Interaction partners of the short ATG7(2) isoform in human Huh7 liver cancer cells: FLAG pull-down versus uninduced cells

ATG7 is the E1-like enzyme that activates ATG12 and LC3/GABARAP proteins for autophagosome formation; its short isoform ATG7(2) cannot support LC3/GABARAP lipidation. FLAG-tagged ATG7(2) was induced with doxycycline in Huh7 hepatoma cells and purified on anti-FLAG beads. The comparison is with anti-FLAG pull-downs from the same cells without doxycycline, in which the bait is not expressed.

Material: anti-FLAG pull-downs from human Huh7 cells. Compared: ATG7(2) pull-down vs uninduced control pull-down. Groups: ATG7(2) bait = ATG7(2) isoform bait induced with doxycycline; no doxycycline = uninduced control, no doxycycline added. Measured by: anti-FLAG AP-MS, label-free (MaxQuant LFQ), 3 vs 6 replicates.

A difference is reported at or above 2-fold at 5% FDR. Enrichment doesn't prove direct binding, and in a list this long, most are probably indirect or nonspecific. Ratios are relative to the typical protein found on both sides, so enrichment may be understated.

Of 1412 proteins compared, 103 were enriched.

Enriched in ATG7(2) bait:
gene_name,name,factor
ATG7,Ubiquitin-like modifier-activating enzyme ATG7,19x
SCO2,"Protein SCO2 homolog, mitochondrial",12x
SLC25A22,Mitochondrial glutamate carrier 1,6.9x
HSPA1A,Heat shock 70 kDa protein 1A,6.1x
SLC25A1,"Tricarboxylate transport protein, mitochondrial",5.8x
DNAJA1,DnaJ homolog subfamily A member 1,5.4x
SLC25A11,Mitochondrial 2-oxoglutarate/malate carrier protein,5x
ATP5MK,"ATP synthase F(0) complex subunit k, mitochondrial",4.9x
DNAJA2,DnaJ homolog subfamily A member 2,4.7x
NDUFA4,Cytochrome c oxidase subunit NDUFA4,4.7x
RCN1,Reticulocalbin-1,4.5x
CLN6,Ceroid-lipofuscinosis neuronal protein 6,4.3x
MAIP1,"m-AAA protease-interacting protein 1, mitochondrial",4.2x
RCE1,CAAX prenyl protease 2,4.2x
DNAJC7,DnaJ homolog subfamily C member 7,4.2x
SLC25A6,ADP/ATP translocase 3,4.2x
DPM1,Dolichol-phosphate mannosyltransferase subunit 1,4.1x
CNP,"2',3'-cyclic-nucleotide 3'-phosphodiesterase",4x
ARF4,ADP-ribosylation factor 4,3.8x
SEC61A1/SEC61A2,Protein transport protein Sec61 subunit alpha isoform 1,3.7x
SLC25A10,Mitochondrial dicarboxylate carrier,3.7x
AJUBA,LIM domain-containing protein ajuba,3.7x
AIP,AH receptor-interacting protein,3.6x
SLC25A5,ADP/ATP translocase 2,3.6x
SLC25A13,"Electrogenic aspartate/glutamate antiporter SLC25A13, mitochondrial",3.6x
TES,Testin,3.5x
SDF4,45 kDa calcium-binding protein,3.4x
TRIP6,Thyroid receptor-interacting protein 6,3.3x
POLR2C,DNA-directed RNA polymerase II subunit RPB3,3.3x
NDUFA8,NADH dehydrogenase [ubiquinone] 1 alpha subcomplex subunit 8,3.3x
TIMM50,Mitochondrial import inner membrane translocase subunit TIM50,3.3x
TRAFD1,TRAF-type zinc finger domain-containing protein 1,3.3x
SLC25A3,Solute carrier family 25 member 3,3.2x
TUBB4B,Tubulin beta-4B chain,3.2x
RAF1,RAF proto-oncogene serine/threonine-protein kinase,3.2x
PDLIM7,PDZ and LIM domain protein 7,3.2x
BAG2,BAG family molecular chaperone regulator 2,3.2x
TUBA1B,Tubulin alpha-1B chain,3.2x
TIMM23/TIMM23B,Mitochondrial import inner membrane translocase subunit Tim23,3.1x
AIFM1,"Apoptosis-inducing factor 1, mitochondrial",3.1x
NTPCR,Cancer-related nucleoside-triphosphatase,3.1x
TUBB,Tubulin beta chain,3x
TUBB2A,Tubulin beta-2A chain,3x
PDLIM5,PDZ and LIM domain protein 5,3x
SFXN3,Sideroflexin-3,3x
HIGD1A,"HIG1 domain family member 1A, mitochondrial",3x
TMEM165,Putative divalent cation/proton antiporter TMEM165,3x
TUBB4A,Tubulin beta-4A chain,2.9x
TUBA1C,Tubulin alpha-1C chain,2.9x
NDUFA10,"NADH dehydrogenase [ubiquinone] 1 alpha subcomplex subunit 10, mitochondrial",2.9x
PFKL,"ATP-dependent 6-phosphofructokinase, liver type",2.9x
TUBB2B,Tubulin beta-2B chain,2.8x
SUCLG1,"Succinate--CoA ligase [ADP/GDP-forming] subunit alpha, mitochondrial",2.8x
SLC16A1,Monocarboxylate transporter 1,2.8x
SLC25A15,Mitochondrial ornithine transporter 1,2.8x
DNAJB11,DnaJ homolog subfamily B member 11,2.8x
SERPINH1,Serpin H1,2.6x
TUBB6,Tubulin beta-6 chain,2.6x
COX20,"Cytochrome c oxidase assembly protein COX20, mitochondrial",2.6x
DHCR7,7-dehydrocholesterol reductase,2.6x
CHP1,Calcineurin B homologous protein 1,2.5x
HSPB1,Heat shock protein beta-1,2.5x
HAX1,HCLS1-associated protein X-1,2.5x
HSPA8,Heat shock cognate 71 kDa protein,2.5x
EMD,Emerin,2.5x
LIMS1,LIM and senescent cell antigen-like-containing domain protein 1,2.4x
HSPBP1,Hsp70-binding protein 1,2.4x
AUP1,Lipid droplet-regulating VLDL assembly factor AUP1,2.4x
YME1L1,ATP-dependent zinc metalloprotease YME1L1,2.4x
CRTAP,Cartilage-associated protein,2.4x
RHOT2,Mitochondrial Rho GTPase 2,2.3x
HSD17B11,Estradiol 17-beta-dehydrogenase 11,2.3x
ATG3,Ubiquitin-like-conjugating enzyme ATG3,2.3x
CALU,Calumenin,2.3x
DNAJB1,DnaJ homolog subfamily B member 1,2.3x
NIPSNAP1,Protein NipSnap homolog 1,2.3x
HGH1,Protein HGH1 homolog,2.3x
NUBPL,Iron-sulfur cluster transfer protein NUBPL,2.2x
ARMC6,Armadillo repeat-containing protein 6,2.2x
IDH3B,"Isocitrate dehydrogenase [NAD] subunit beta, mitochondrial",2.2x
FASTKD5,"FAST kinase domain-containing protein 5, mitochondrial",2.2x
ILK,Scaffold protein ILK,2.2x
FKBP8,Peptidyl-prolyl cis-trans isomerase FKBP8,2.2x
BZW1,eIF5-mimic protein 2,2.2x
SSR4,Translocon-associated protein subunit delta,2.2x
CCDC47,PAT complex subunit CCDC47,2.2x
IPO9,Importin-9,2.2x
SEC61B,Protein transport protein Sec61 subunit beta,2.2x
GGCX,Vitamin K-dependent gamma-carboxylase,2.1x
SLC27A4,Long-chain fatty acid transport protein 4,2.1x
LPP,Lipoma-preferred partner,2.1x
FAF2,FAS-associated factor 2,2.1x
P3H1,Prolyl 3-hydroxylase 1,2.1x
NDUFA13,NADH dehydrogenase [ubiquinone] 1 alpha subcomplex subunit 13,2.1x
SPTLC1,Serine palmitoyltransferase 1,2.1x
TOR1AIP2,Torsin-1A-interacting protein 2,2.1x
IGBP1,Immunoglobulin-binding protein 1,2.1x
TUBA4A,Tubulin alpha-4A chain,2.1x
TMEM126A,Transmembrane protein 126A,2x
RCN2,Reticulocalbin-2,2x

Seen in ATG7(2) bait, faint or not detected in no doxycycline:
gene,description,replicates_detected
TIMM21,Mitochondrial import inner membrane translocase subunit Tim21,3/3
BHMT2/BHMT,S-methylmethionine--homocysteine S-methyltransferase BHMT2,3/3
RNF5,E3 ubiquitin-protein ligase RNF5,3/3

The ATG7(2) pull-downs are enriched for mitochondrial proteins, including SLC25 carriers for 2-oxoglutarate/malate, citrate, glutamate and ADP/ATP, SCO2, NDUFA4, ATP5MK and AIFM1, together with Hsp70 and DnaJ chaperones. The glycolytic enzyme PFKL is also enriched, and ATG3 is less strongly enriched than the mitochondrial partners.